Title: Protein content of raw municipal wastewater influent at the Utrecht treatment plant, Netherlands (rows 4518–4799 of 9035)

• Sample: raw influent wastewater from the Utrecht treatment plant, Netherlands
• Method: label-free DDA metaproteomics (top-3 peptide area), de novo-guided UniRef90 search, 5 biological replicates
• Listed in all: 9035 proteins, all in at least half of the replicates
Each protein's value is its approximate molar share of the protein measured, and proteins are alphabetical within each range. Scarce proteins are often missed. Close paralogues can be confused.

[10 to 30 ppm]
id	description	organism
A0A0J1IX15	Small ribosomal subunit protein uS3	
A0A0P7ZX79	DNA-directed RNA polymerase subunit beta'	
A0A0U3RL59	3-ketoacyl-ACP reductase	
A0A119A8L6	Pyruvate dehydrogenase E1 component subunit beta	
A0A133SJQ7	Outer membrane insertion signal domain protein	
A0A139NI78	Large ribosomal subunit protein bL31B	
A0A1B8WYR1	Outer membrane insertion signal	
A0A1C5VVB6	Alpha-1 4 glucan phosphorylase	
A0A1I2SS72	Alpha-1 4 glucan phosphorylase	
A0A1I4DW46	Carbohydrate ABC transporter substrate-binding protein CUT1 family	
A0A1J5CMX8	Trigger factor	
A0A1N6NKI7	Aldehyde-alcohol dehydrogenase	
A0A1Q6Q2I0	Ion-translocating oxidoreductase complex subunit B	
A0A1V2M248	ATP synthase subunit beta	
A0A1Y3CRQ5	Putative porin	
A0A1Y3D7K6	OmpA-like domain-containing protein	
A0A1Y5DLR8	Biotin attachment protein	
A0A1Y5DWV5	ATP synthase subunit alpha	
A0A258NDC1	Porin	
A0A2E6VD98	Pyruvate dehydrogenase E1 component subunit beta	
A0A2R4TLT9	Transporter	
A0A2S0QXL6	Granule-associated-like protein	
A0A2T4TDI5	Enolase	
A0A373NUD9	Ion-translocating oxidoreductase complex subunit B	
A0A374C1D9	TonB-dependent receptor	
A0A374EVU2	LPXTG cell wall anchor domain-containing protein	
A0A374T8G4	FimB/Mfa2 family fimbrial subunit	
A0A374TFI9	RagB/SusD family nutrient uptake outer membrane protein	
A0A3D0KME6	Large ribosomal subunit protein uL29	
A0A3D2HW98	Large ribosomal subunit protein uL29	
A0A3D2TPJ3	Activase	
A0A3S0JZY8	Large ribosomal subunit protein uL2	
A0A421BHX0	Polyribonucleotide nucleotidyltransferase	
A0A494T9X7	Isoleucine--tRNA ligase	
A0A4Q0YXP4	2-methylisocitrate lyase	
A0A4Q1AHW2	2-methylisocitrate lyase	
A0A4Q3KR70	ABC transporter substrate-binding protein	
A0A564TJ63	Sirohydrochlorin cobaltochelatase	
A0A5B0BQQ8	Large ribosomal subunit protein bL12	
A0A5C0U981	phosphoserine phosphatase	
A0A5K1MS47	DUF11 domain-containing protein	
A0A7U9R9P1	Alpha-1 4 glucan phosphorylase	
A0A7X8L8A2	Alpha-1 4 glucan phosphorylase	
A0A8C9EL21	Actinin alpha 2	Pavo cristatus
A0A8C9ELU4	Actinin alpha 2	Pavo cristatus
A0A8C9EN70	Actinin alpha 2	Pavo cristatus
A0A8D0ICG0	Actinin alpha 2	
A0A923YWL0	Alpha-ketoacid dehydrogenase subunit beta	
A0A927TX82	Alpha-1 4 glucan phosphorylase	
A0A927Z2I8	Chaperonin GroEL	
A0A929ZVE1	SusC/RagA family TonB-linked outer membrane protein	
A0A936CGX5	Cytochrome c1	
A0A945U0R6	isocitrate lyase	
A0A947MFD2	Chaperonin GroEL	
A0A957U5H2	Pilin	
A0A958YI24	Pyruvate dehydrogenase E1 component subunit beta	
A0A966K343	phosphopyruvate hydratase	
A0A9D9VQ67	Acyl carrier protein	
A0A9D9WMN7	Triosephosphate isomerase	
A0A9D9ZF40	TonB-dependent receptor	
AACT_0215	Cysteine hydrolase	Arcobacter acticola
AcdelDRAFT_1422	Peptidyl-prolyl cis-trans isomerase	Acidovorax delafieldii
acnB	Aconitate hydratase B	Aliivibrio fischeri
acnD	aconitate hydratase	Zeimonas arvi
ACTN2	Alpha-actinin-2	Gallus gallus
ACTN2	Alpha-actinin-2	Homo sapiens
Alide2_0465	Nitrate reductase alpha subunit	Alicycliphilus denitrificans
Alide2_4720	RNP-1 like RNA-binding protein	Alicycliphilus denitrificans
atpA	ATP synthase subunit alpha	Aeromonas hydrophila
AVENP_0265	DUF3373 domain-containing protein	Arcobacter venerupis
B0174_11905	Biotin attachment protein	Arcobacter caeni
Bacsa_1440	Glyceraldehyde-3-phosphate dehydrogenase	Phocaeicola salanitronis
BHF72_1009	Cytochrome c domain-containing protein	Cloacibacterium normanense
BLL52_0334	Gram-negative porin family protein	Rhodoferax antarcticus
BZARG_1368	Pyruvate dehydrogenase E1 component subunit beta	Bizionia argentinensis
C3729_05305	RagB/SusD family nutrient uptake outer membrane protein	Cloacibacterium normanense
C666_07110	Phasin family protein	Thauera linaloolentis
C8261_07245	Granule-associated-like protein	Pseudothauera lacus
cat1_2	Succinyl-CoA:coenzyme A transferase	Acinetobacter stercoris
CE91St7_21060	Membrane protein	Phocaeicola dorei
CGS50_005805	Carbohydrate ABC transporter substrate-binding protein	Faecalibacterium prausnitzii
CIB84_008420	Titin	Bambusicola thoracicus
CK820_G0039036	KRT13 isoform 3	Pan troglodytes
CKR_1352	Glyceraldehyde-3-phosphate dehydrogenase	Clostridium kluyveri
COL1A2	Collagen type I alpha 2 chain	Capra hircus
CP963_06030	2-ketoisovalerate ferredoxin oxidoreductase	Arcobacter cloacae
CRM82_08550	ABC transporter substrate-binding protein	Comamonas terrigena
CRU90_04125	2-ketoisovalerate ferredoxin oxidoreductase	Arcobacter cloacae
cspC_2	Major cold shock protein	Streptococcus infantarius
CTRC	Peptidase S1 domain-containing protein	Capra hircus
CUC53_11380	30S ribosomal protein S1	Aeromonas cavernicola
D3IDG9	Large ribosomal subunit protein uL11	
dctP	TRAP transporter substrate-binding protein DctP	Comamonas denitrificans
DI563_20560	Phasin (PHA-granule associated protein)	Variovorax paradoxus
dnaK	Chaperone protein DnaK	Pseudolactococcus piscium
dnaK	Chaperone protein DnaK	Trichococcus ilyis
DRM93_05360	30S ribosomal protein S1	Aeromonas taiwanensis
DW914_07435	Flagellin	Roseburia inulinivorans
DWY65_12630	4-O-beta-D-mannosyl-D-glucose phosphorylase	Bacteroides stercoris
EFTu	Elongation factor Tu	Sphingobium boeckii
eno_1	phosphopyruvate hydratase	Raoultella terrigena
ERS852478_03082	MBG domain-containing protein	Blautia wexlerae
EZ216_14445	OmpA family protein	Ramlibacter humi
F7D73_08000	TonB-dependent receptor	Segatella copri
F933_01411	DEAD/DEAH box helicase	Acinetobacter beijerinckii
F946_01786	phosphoserine phosphatase	Acinetobacter johnsonii
fae	Formaldehyde-activating enzyme	Thauera propionica
FK178_09510	Pyruvate dehydrogenase E1 component subunit beta	Antarcticibacterium arcticum
fsa	Probable transaldolase	Flavobacterium piscinae
ftsZ	Cell division protein FtsZ	Trichococcus ilyis
fusA	Elongation factor G	Caldibacillus thermoamylovorans
FYJ72_04565	Lipocalin-like domain-containing protein	Segatella copri
G2HSI4	DUF3373 domain-containing protein	
G2HT65	succinate dehydrogenase	
G3N0V0	Ig-like domain-containing protein	
Gilli_1230	Pyruvate dehydrogenase E1 component subunit beta	Gillisia limnaea
gldA	Glycerol dehydrogenase	Aeromonas hydrophila
glgA	Glycogen synthase	Trichococcus ilyis
glgP	Alpha-1 4 glucan phosphorylase	Blautia massiliensis
GLUA1	Glutelin type-A 1	Oryza sativa
gpi	Glucose-6-phosphate isomerase	Bifidobacterium bifidum
groEL	Chaperonin GroEL	Agathobacter rectalis
groL	Chaperonin GroEL	Pseudoprevotella muciniphila
H0BSH5	Uncharacterized protein	
hcp_2	Hydroxylamine reductase	Clostridium magnum
hemB	Delta-aminolevulinic acid dehydratase	Aliarcobacter butzleri
hgdC	2-hydroxyglutaryl-CoA dehydratase activator HgdC	Butyrivibrio proteoclasticus
HMPREF1064_01998	RagB/SusD domain-containing protein	Phocaeicola dorei
HMPREF1077_01375	Tetratricopeptide repeat protein	Parabacteroides johnsonii
HMPREF1168_03240	30S ribosomal protein S1	Aeromonas veronii
HMPREF1202_01593	WW domain-containing protein	[Ruminococcus] lactaris
HMPREF9474_03397	3-hydroxybutyryl-CoA dehydrogenase	Clostridium symbiosum
IAA21_04775	Alpha-1 4 glucan phosphorylase	Candidatus Blautia faecigallinarum
icd	Isocitrate dehydrogenase monomeric	Aliarcobacter cryaerophilus
ilvC	Ketol-acid reductoisomerase (NADP(+))	Trichococcus patagoniensis
KRT80	Keratin, type II cytoskeletal 80	Homo sapiens
lacE_4	Lactose-binding protein	Blautia obeum
lamB	Maltoporin	Zobellella denitrificans
LCR_00720	D-galactose/methyl-galactoside binding periplasmic protein MglB	Aeromonas enteropelogenes
LDHA	L-lactate dehydrogenase A chain	Gallus gallus
LEGA	Legumin A	Pisum sativum
leuS	Leucine--tRNA ligase	Segatella copri
LOC123090599	Cupin type-1 domain-containing protein	Triticum aestivum
LPB072_03085	Porin domain-containing protein	Hydrogenophaga crassostreae
lpdA	Dihydrolipoyl dehydrogenase	Pseudothauera lacus
lsrB	Autoinducer 2 ABC transporter substrate-binding protein	Blautia obeum
M1LER1	Kunitz-type protease inhibitor A	Solanum berthaultii
malP_1	Alpha-1 4 glucan phosphorylase	Blautia obeum
malP_2	Alpha-1 4 glucan phosphorylase	Blautia wexlerae
metK	S-adenosylmethionine synthase	Pisciglobus halotolerans
NMS_0498	Pyruvate dehydrogenase E1 component subunit beta	Nonlabens marinus
P29599	Subtilisin BL	Lederbergia lenta
P58515	Serine protease inhibitor 2	Solanum tuberosum
pdhB	Pyruvate dehydrogenase E1 component subunit beta	Flavobacterium succinicans
pdxS	Pyridoxal 5'-phosphate synthase subunit PdxS	Segatella salivae
pepA	Probable cytosol aminopeptidase	Aliarcobacter cryaerophilus
pflB	Formate acetyltransferase	Leclercia adecarboxylata
pgk	Phosphoglycerate kinase	Cloacibacterium normanense
pnp	Polyribonucleotide nucleotidyltransferase	Moheibacter sediminis
pnp	Polyribonucleotide nucleotidyltransferase	Giesbergeria anulus
porA	Pyruvate:ferredoxin oxidoreductase alpha subunit	Arcobacter suis
pta	Phosphate acetyltransferase	Anaeromicropila herbilytica
purA	Adenylosuccinate synthetase	Trichococcus ilyis
purC	Phosphoribosylaminoimidazole-succinocarboxamide synthase	Cloacibacterium normanense
purQ	Phosphoribosylformylglycinamidine synthase subunit PurQ	Malaciobacter halophilus
Q647H2	Arachin Ahy-3	Arachis hypogaea
qmcA	FtsH protease regulator HflK	Faecalicatena contorta
QUR79_02190	FAD/NAD(P)-binding oxidoreductase	Arcobacter cryaerophilus
R5E3Q7	Metallo-beta-lactamase domain protein	
R5KA14	Alpha-1 4 glucan phosphorylase	
R6M372	Flavodoxin-like domain-containing protein	
R6WBN5	D-galactose/methyl-galactoside binding periplasmic protein MglB	
R7J202	Pyruvate-flavodoxin oxidoreductase	
R7LFC1	Glutamate dehydrogenase	
RD110_02305	ABC transporter substrate-binding protein	Rhodoferax koreensis
rho	Transcription termination factor Rho	Aliarcobacter thereius
RMQ68_01335	FAD/NAD(P)-binding oxidoreductase	Arcobacter sp. AZ-2023
rnfB	Ion-translocating oxidoreductase complex subunit B	Faecalibacterium prausnitzii
rplA	Large ribosomal subunit protein uL1	Variovorax boronicumulans
rplA	Large ribosomal subunit protein uL1	Psychrobacter arcticus
rplB	Large ribosomal subunit protein uL2	Blautia liquoris
rplB	Large ribosomal subunit protein uL2	Acinetobacter baylyi
rplE	Large ribosomal subunit protein uL5	Carnobacterium maltaromaticum
rplL	Large ribosomal subunit protein bL12	Fluviicoccus keumensis
rplN	Large ribosomal subunit protein uL14	Aeromonas hydrophila
rplS	Large ribosomal subunit protein bL19	Carnobacterium maltaromaticum
rpmE	Large ribosomal subunit protein bL31B	Streptococcus parasanguinis
rpmE2	Large ribosomal subunit protein bL31B	Streptococcus suis
rpoA	DNA-directed RNA polymerase subunit alpha	Faecalibacterium duncaniae
rpsA	30S ribosomal protein S1	Aeromonas caviae
rpsE	Small ribosomal subunit protein uS5	Bifidobacterium bombi
rpsF	Small ribosomal subunit protein bS6	Escherichia coli
rpsG	Small ribosomal subunit protein uS7	Bifidobacterium adolescentis
SAMN04489757_102182	Carbohydrate ABC transporter substrate-binding protein CUT1 family	Anaerocolumna aminovalerica
SAMN05192589_102274	TRAP-type mannitol/chloroaromatic compound transport system substrate-binding protein	Paracidovorax valerianellae
SAMN05216249_105114	Alpha-1 4 glucan phosphorylase	Acetitomaculum ruminis
SAMN05216375_10126	Basic membrane lipoprotein	Trichococcus ilyis
SAMN05660349_01346	Glyceraldehyde-3-phosphate dehydrogenase	Parabacteroides chartae
slyD	Peptidyl-prolyl cis-trans isomerase	Malaciobacter pacificus
Sterm_1983	Alpha-1 4 glucan phosphorylase	Sebaldella termitidis
susC_4	TonB-dependent receptor SusC	Chryseobacterium salivictor
Tci_000494	Small ribosomal subunit protein uS14c	Tanacetum cinerariifolium
TF	Ovotransferrin	Meleagris gallopavo
trxA	Thioredoxin	Zoogloea oleivorans
tuf	Elongation factor Tu	Candidatus Faecivivens stercoravium
tuf	Elongation factor Tu	Paramylibacter kogurei
tuf	Elongation factor Tu	Mycoavidus cysteinexigens
tuf	Elongation factor Tu	Muricaecibacterium torontonense
tuf	Elongation factor Tu	Brevibacillus brevis
tuf_1	Elongation factor Tu	Anaerostipes hadrus
UniRef100_UPI00058A452E	30S ribosomal protein S1	
UniRef100_UPI0005A8D711	50S ribosomal protein L18	
UniRef100_UPI0005AB7101	30S ribosomal protein S1	
UniRef100_UPI00072FF9FA	30S ribosomal protein S1	
UniRef100_UPI00082D7243	flagellin	
UniRef100_UPI00111BC943	30S ribosomal protein S1	
UniRef100_UPI001320428C	30S ribosomal protein S1	
UniRef100_UPI00191DF5A9	galactose/glucose ABC transporter substrate-binding protein MglB	
UniRef100_UPI001C231678	galactose/glucose ABC transporter substrate-binding protein MglB	
UniRef100_UPI001F29B51E	30S ribosomal protein S1	
UniRef100_UPI0021B6497A	major outer membrane protein	
UniRef100_UPI0021B650EF	flagellin	
UniRef100_UPI0021B669F3	FAD/NAD(P)-binding oxidoreductase	
UniRef100_UPI0022DF8B31	30S ribosomal protein S1	
UniRef100_UPI0022E81916	30S ribosomal protein S1	
UniRef100_UPI0023DDE939	30S ribosomal protein S1	
UniRef100_UPI002441A87C	30S ribosomal protein S1	
UniRef100_UPI00244261BD	30S ribosomal protein S1	
UniRef100_UPI00259E7BC1	50S ribosomal protein L18	
UniRef100_UPI0026DACEBC	30S ribosomal protein S1	
UniRef100_UPI00286F2611	30S ribosomal protein S1	
UniRef100_UPI00292D66F1	PTS glucose transporter subunit IIA	
UniRef100_UPI002A0A1170	PTS glucose transporter subunit IIA	
UniRef100_UPI002B2429CC	30S ribosomal protein S1	
UniRef100_UPI002B462B6E	30S ribosomal protein S1	
UniRef90_UPI0001835CF9	FprA family A-type flavoprotein	
UniRef90_UPI0003B5B86A	DNA-directed RNA polymerase subunit beta'	
UniRef90_UPI00040F6477	Sec-dependent nitrous-oxide reductase	
UniRef90_UPI000485EE03	porin	
UniRef90_UPI0009592F0A	Clp protease N-terminal domain-containing protein	
UniRef90_UPI000B1F0586	glycogen/starch/alpha-glucan phosphorylase	
UniRef90_UPI000B3FEB62	porin	
UniRef90_UPI000BC3DBCD	EamA family transporter	
UniRef90_UPI000C858211	NADP-specific glutamate dehydrogenase	
UniRef90_UPI0010671A3D	Antibody VRC43.03 Fab light chain	
UniRef90_UPI0011235665	bifunctional phosphoserine phosphatase/homoserine phosphotransferase ThrH	
UniRef90_UPI0012919B88	TonB-dependent receptor	
UniRef90_UPI00129D2307	immunoglobulin lambda-1 light chain-like isoform X12	
UniRef90_UPI00129E6A46	immunoglobulin lambda-1 light chain-like isoform X8	
UniRef90_UPI00164C0336	50S ribosomal protein L29	
UniRef90_UPI0018AA0BF8	hypothetical protein	
UniRef90_UPI001A9AA2C8	Ig-like domain-containing protein	
UniRef90_UPI001C0EAD4B	phosphopyruvate hydratase	
UniRef90_UPI001DE6C320	flagellin	
UniRef90_UPI001F405CD7	30S ribosomal protein S3	
UniRef90_UPI001F5C4500	63 kDa globulin-like protein	
UniRef90_UPI0020149104	hypothetical protein	
UniRef90_UPI002168E4A0	bifunctional phosphoserine phosphatase/homoserine phosphotransferase ThrH	
UniRef90_UPI0021B1666E	porphobilinogen synthase	
UniRef90_UPI0021B62612	major outer membrane protein	
UniRef90_UPI0021B6497A	major outer membrane protein	
UniRef90_UPI0021B67857	major outer membrane protein	
UniRef90_UPI0021FAABCC	flagellin	
UniRef90_UPI0023B0E560	TolC family outer membrane protein	
UniRef90_UPI0024095D3F	glycogen/starch/alpha-glucan phosphorylase	
UniRef90_UPI00244A643F	bifunctional phosphoserine phosphatase/homoserine phosphotransferase ThrH	
UniRef90_UPI0025BA98DC	glycogen/starch/alpha-glucan phosphorylase	
UniRef90_UPI0025EB84A9	glycogen/starch/alpha-glucan phosphorylase	
UniRef90_UPI002605F215	DsrE family protein	
UniRef90_UPI0026068AB6	DsrE family protein	
UniRef90_UPI0026718732	flagellin	
UniRef90_UPI0027E4C604	SusC/RagA family TonB-linked outer membrane protein	
UniRef90_UPI00293028BC	50S ribosomal protein L29	
UniRef90_UPI0029314FB4	NADP-specific glutamate dehydrogenase	
UniRef90_UPI00293537F3	outer membrane protein Omp38	
UniRef90_UPI002A7522E4	substrate-binding domain-containing protein	
UniRef90_UPI002ACE9D35	porin family protein	
UniRef90_UPI002E76A385	extracellular solute-binding protein	
UniRef90_UPI002E76D3C3	EF-Tu/IF-2/RF-3 family GTPase	
UniRef90_UPI002FCC6F5D	BapA prefix-like domain-containing protein	
UniRef90_UPI00301A6E28	YadA C-terminal domain-containing protein	
XDH/XO	Xanthine dehydrogenase/oxidase	Syncerus caffer